Arts Artemis, isoform B, Drosophila melanogaster [M9PFR8]

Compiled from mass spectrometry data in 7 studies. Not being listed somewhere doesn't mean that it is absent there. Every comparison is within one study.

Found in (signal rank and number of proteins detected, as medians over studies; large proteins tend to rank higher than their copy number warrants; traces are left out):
- embryo  #520 of 1600 (1 study)
- larva  #2300 of 5100 (2 studies, 2000 to 2500)
- prepupa  #2800 of 6900 (1 study)

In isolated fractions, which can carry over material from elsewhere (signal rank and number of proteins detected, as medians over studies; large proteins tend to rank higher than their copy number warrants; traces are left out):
- L2-4 cells, cytoplasm  #590 of 3300 (1 study)
- L2-4 cells, membranes  #1100 of 3900 (1 study)

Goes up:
- dissected guts of adult male Drosophila melanogaster; P. entomophila infection (16 h) vs uninfected: 1.6x (n=5)
- wing imaginal discs of third-instar larvae of Drosophila melanogaster; RpS3 heterozygous mutant vs wild type: 1.7x (n=3)

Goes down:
- fat body of third instar Drosophila melanogaster larvae; POLγ exonuclease-deficient mtDNA mutator vs tamas wild-type control: 1.8x (n=4)

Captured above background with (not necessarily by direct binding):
- oligo-dT polyA+ RNA pull-downs from Drosophila S2 cells; formaldehyde crosslinked vs non-crosslinked: 11x (n=3)